Title: Plasma sphingolipids in wild-type C57BL/6J mice fed a serine/glycine-depleted versus control diet

Adult male wild-type mice were fed either a defined control amino acid diet or one lacking serine and glycine, and their plasma sphingolipids were measured by targeted mass spectrometry. Serine palmitoyltransferase normally condenses serine with palmitoyl-CoA to start sphingolipid synthesis. When serine is scarce, the enzyme can use alanine instead, producing 1-deoxysphingolipids that lack the C1 hydroxyl group and cannot be degraded by the usual route.

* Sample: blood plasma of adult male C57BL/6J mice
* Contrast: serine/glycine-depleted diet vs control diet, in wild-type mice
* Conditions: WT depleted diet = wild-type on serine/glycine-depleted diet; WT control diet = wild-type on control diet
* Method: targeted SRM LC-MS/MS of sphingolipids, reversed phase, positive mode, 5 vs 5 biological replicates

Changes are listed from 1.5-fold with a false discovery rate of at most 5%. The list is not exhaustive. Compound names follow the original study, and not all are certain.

Of 39 compounds compared, 5 were higher and none lower in “WT depleted diet” than in “WT control diet”.

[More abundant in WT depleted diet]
* Cer 18:0;O/20:0 [3.7x, 5/5 agree]
* Cer 18:0;O/24:0 [3.6x, 5/5 agree]
* Cer 18:0;O/18:0 [2.9x, 5/5 agree]
* Cer 18:0;O/22:0 [2.9x, 5/5 agree]
* Cer 18:0;O/23:0 [2.7x, 5/5 agree]

The species that rose include several 1-deoxydihydroceramides, with acyl chains from 18 to 24 carbons, which fits a switch of serine palmitoyltransferase toward alanine when dietary serine is limited. These are relative measures from a targeted panel, so they show fold changes rather than absolute plasma concentrations.